# Homo sapiens BBSome complex member BBS4 (BBS4) [Q96RK4]

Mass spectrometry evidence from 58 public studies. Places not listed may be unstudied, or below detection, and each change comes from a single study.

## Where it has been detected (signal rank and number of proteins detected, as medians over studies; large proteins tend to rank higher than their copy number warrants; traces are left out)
* articular chondrocytes [no. 1800 of 7200 (1 study)]
* Flp-In 293 cells [no. 3000 of 7700 (1 study)]
* testis [no. 2700 of 5700 (1 study)]
* T-REx-293 cells [no. 3500 of 8900 (1 study)]
* iPSC-derived dopaminergic neurons [no. 3500 of 8800 (1 study)]
* nasal mucosa [no. 2700 of 4000 (1 study)]
* craniopharyngioma [no. 3200 of 5300 (1 study)]
* differentiated neural progenitor cells [no. 3500 of 5900 (1 study)]
* nasal epithelium ALI culture [no. 3000 of 4300 (1 study)]
* bronchoalveolar lavage fluid [no. 3200 of 4600 (1 study)]
* D283 Med cells [no. 4600 of 9600 (1 study)]
* mesangial cells [no. 3900 of 6800 (1 study)]
* iPSC-derived astrocytes (Homo sapiens with JC polyomavirus) [no. 4300 of 7600 (1 study)]
* dermal fibroblasts [no. 3800 of 5700 (1 study)]
* SH-SY5Y cells [no. 4500 of 7500 (3 studies, 3600 to 5100)]
* HEK293 cells [no. 5000 of 8700 (3 studies, 3000 to 5300)]
* iPSC-derived midbrain progenitor cells [no. 4400 of 6700 (1 study)]
* NCI-H1568 cells [no. 4600 of 7200 (1 study)]
* HAP1 cells [no. 4800 of 7600 (1 study)]
* synovial membrane [no. 4800 of 7000 (1 study)]
* HEK293 Flp-In cells [no. 5300 of 8400 (1 study)]
* cerebral organoids [no. 5200 of 7800 (1 study)]
* induced pluripotent stem cells [no. 5000 of 7400 (2 studies, 4600 to 5400)]
* HEK293T cells [no. 5200 of 7600 (1 study)]
* iPSC-derived retinal pigment epithelium [no. 5200 of 7600 (1 study)]
* iPSC-derived neural cells [no. 5500 of 8300 (1 study)]
* Flp-In T-REx 293 cells [no. 5600 of 8300 (1 study)]
* A549 cells [no. 5500 of 8300 (2 studies, 4600 to 6500)]
* prefrontal cortex [no. 5900 of 8500 (1 study)]

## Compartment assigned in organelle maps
* cytosol, including cytoskeleton [HCC827 cells, NCI-H322 cells]

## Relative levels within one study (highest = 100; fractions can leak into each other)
* T47D cells 100, CAL-51 cells 86, MDA-MB-157 cells 58, HCC1419 cells 58, down to SUM149PT cells 31
* MOLT-4 cells 100, A3 cells 98, MOLT-3 cells 94, Jurkat cells 82, down to MHH-CALL-3 cells 20

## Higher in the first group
* bleomycin (60 ug/mL, 72 h) vs DMSO control, in human A549 lung adenocarcinoma cells: 1.6x (n=5)
* cisplatin vs dimethylformamide vehicle, in human A549 lung carcinoma cells: 1.9x (n=5)
* term vs second trimester gestation, in extracellular vesicles isolated from human amniotic fluid: 3.6x (n=6)
* doxycycline-induced EWSR1-FLI1 knockdown vs untreated, in human EW-1 Ewing sarcoma cells with doxycycline-inducible EWSR1-FLI1 shRNA: 2.6x (n=3)
* ATG12 knockout vs wild type, in human H9 embryonic stem cell-derived induced neurons at day 20 of differentiation: 1.7x (n=4)
* doxycycline-induced EWSR1-FLI1 knockdown vs untreated, in human MHH-ES-1 Ewing sarcoma cells with doxycycline-inducible EWSR1-FLI1 shRNA: 1.7x (n=3)
* day 8 vs day 0 of neuronal induction, 2D culture, in human ReNcell neural stem cells differentiated into neurons: 2.4x (n=2)
* day 18 vs day 0 of neuronal induction, 2D culture, in human ReNcell neural stem cells differentiated into neurons: 2.3x (n=2)
* day 3 vs day 0 of neuronal induction, 3D culture, in human ReNcell neural stem cells differentiated into neurons: 1.8x (n=2)
* day 8 vs day 0 of neuronal induction, 3D culture, in human ReNcell neural stem cells differentiated into neurons: 2.3x (n=2)
* day 18 vs day 0 of neuronal induction, 3D culture, in human ReNcell neural stem cells differentiated into neurons: 2.6x (n=2)
* palbociclib 6 days vs 2 days, in human RPE1 cells arrested in G1 with palbociclib: 1.3x (n=3)
* 10 µM TBBPA vs DMSO (8 days), in in vitro differentiated human SGBS adipocytes: 1.5x (n=4)
* differentiation for 10 days vs undifferentiated, wild type, in human SH-SY5Y neuroblastoma cells: 1.9x (n=3)
* doxycycline-induced EWSR1-FLI1 knockdown vs untreated, in human SK-ES-1 Ewing sarcoma cells with doxycycline-inducible EWSR1-FLI1 shRNA: 2x (n=3)

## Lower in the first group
* alpha variant SARS-CoV-2 (7 days) vs not infected, in human Calu-3 lung adenocarcinoma cells: 1.3x (n=3)
* cortical organoids (IDMA medium) vs undifferentiated iPSCs, in 10-week cortical organoids differentiated from human induced pluripotent stem cells vs human induced pluripotent stem cells (UCLiOO017-A-1 line): quantified only in iPSC (n=3)
* CB039 (24 h) vs DMSO, in human HCT-116 colon cancer cells: 2x (n=4)
* DMAC1 knockout vs wild type, in human HEK293T cells: quantified only in wild type (n=3)
* NDUFB10 knockout vs wild type, in human HEK293T cells: quantified only in wild type (n=3)
* day 1 vs day 0 of neuronal differentiation, in H9 human embryonic stem cells differentiating into induced neurons by NGN2 induction: 2x (n=2)
* day 2 vs day 0 of neuronal differentiation, in H9 human embryonic stem cells differentiating into induced neurons by NGN2 induction: 1.8x (n=2)
* day 7 of neuronal induction vs undifferentiated iPSCs, in human iPSC-derived cells carrying doxycycline-inducible NGN2, cultured feeder-free: quantified only in iPSC (n=3)
* day 14 of neuronal induction vs undifferentiated iPSCs, in human iPSC-derived cells carrying doxycycline-inducible NGN2, cultured feeder-free: quantified only in iPSC (n=3)
* iPSC 201B7 vs parental dermal fibroblasts, in human induced pluripotent stem cells 201B7 vs human dermal fibroblasts HDF1388 in culture: 1.8x (n=3)
* day 17 of differentiation vs day 0, in human induced pluripotent stem cells differentiated into keratinocytes in culture: 1.7x (n=5)
* day 3 of neuronal differentiation vs undifferentiated iPSCs, in human KOLF2.1J iPSCs differentiated into neurons in culture: 4.4x (n=5)
* day 7 of neuronal differentiation vs undifferentiated iPSCs, in human KOLF2.1J iPSCs differentiated into neurons in culture: 11x (n=5)
* day 10 of neuronal differentiation vs undifferentiated iPSCs, in human KOLF2.1J iPSCs differentiated into neurons in culture: 7.9x (n=5)
* day 21 of neuronal differentiation vs undifferentiated iPSCs, in human KOLF2.1J iPSCs differentiated into neurons in culture: 3.3x (n=5)
* day 28 of neuronal differentiation vs undifferentiated iPSCs, in human KOLF2.1J iPSCs differentiated into neurons in culture: 2.4x (n=5)
* IFN-γ (24 h) vs no IFN-γ, both with negative control siRNA, in human NCI-H1944 lung adenocarcinoma cells: 1.5x (n=3)
* IFN-γ (48 h) vs no IFN-γ, both with negative control siRNA, in human NCI-H1944 lung adenocarcinoma cells: 1.4x (n=3)
* IFN-γ (24 h) vs no IFN-γ, both with PTP4A1 siRNA, in human NCI-H1944 lung adenocarcinoma cells: 1.5x (n=3)
* 12 h after enzymatic dissociation vs undissociated monolayer, in human induced pluripotent stem cell-derived retinal pigment epithelium monolayers: 1.4x (n=3)
* 48 h after enzymatic dissociation vs undissociated monolayer, in human induced pluripotent stem cell-derived retinal pigment epithelium monolayers: 1.5x (n=3)
* rosiglitazone vs DMSO (8 days), in in vitro differentiated human SGBS adipocytes: 1.5x (n=3)
* reconditioning with whole blood vs decellularized, in tissue-engineered human veins: 1.6x (n=15)

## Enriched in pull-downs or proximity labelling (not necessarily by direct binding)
* GFP-FIP200 pull-down vs GFP alone, complete medium, in GFP-Trap pull-downs from doxycycline-induced human Flp-In T-REx 293 cells: 3.1x (n=3)
* BBS4-GFP pull-down vs GFP alone, in anti-GFP pull-downs from human HEK293T cells transfected with GFP constructs: 400x (n=4)

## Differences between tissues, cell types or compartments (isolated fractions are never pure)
* FOXJ1-positive vs FOXJ1-negative epithelium, in laser-microdissected epithelial cells from human fallopian tube lesions and high-grade serous carcinoma: 2.7x higher (n=25)